## ABHD6 – Abhydrolase domain containing 6 in Canis lupus

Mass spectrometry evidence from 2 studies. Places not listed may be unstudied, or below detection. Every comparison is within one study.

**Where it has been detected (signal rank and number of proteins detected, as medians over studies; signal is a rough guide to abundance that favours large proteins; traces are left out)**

- endothelial colony-forming cells: #4400 of 7200 (1 study)

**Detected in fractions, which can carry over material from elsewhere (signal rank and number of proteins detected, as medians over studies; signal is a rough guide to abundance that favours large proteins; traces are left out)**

- jejunum, mucus: #700 of 3500 (1 study)
- duodenum, mucus: #910 of 3300 (1 study)